**Glutamate receptor ionotropic, NMDA 2C (Grin2c), Mus musculus**

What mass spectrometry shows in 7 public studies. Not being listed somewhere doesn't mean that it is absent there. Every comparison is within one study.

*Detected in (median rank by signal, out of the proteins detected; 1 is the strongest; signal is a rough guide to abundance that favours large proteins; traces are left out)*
• cerebellum  rank 3500 of 6900 (3 studies, 2900 to 3900)
• kidney tubules  rank 3400 of 5600 (1 study)
• brain  rank 6300 of 9900 (1 study)

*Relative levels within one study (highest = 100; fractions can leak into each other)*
• dorsal spinal cord 100

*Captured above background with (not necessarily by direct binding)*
• biotin-labeled proteins enriched from mouse cerebellum after in vivo photo-proximity labeling with GRID2 nanobody Nb381-DBF and labeling reagent 3 (Hyd-PEG4-dBt); light irradiation (50 mA) vs no light: 2.1-fold (n=2)

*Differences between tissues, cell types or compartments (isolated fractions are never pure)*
• Mus musculus; dorsal spinal cord vs dorsal root ganglia: quantified only in Spinal cord (n=6)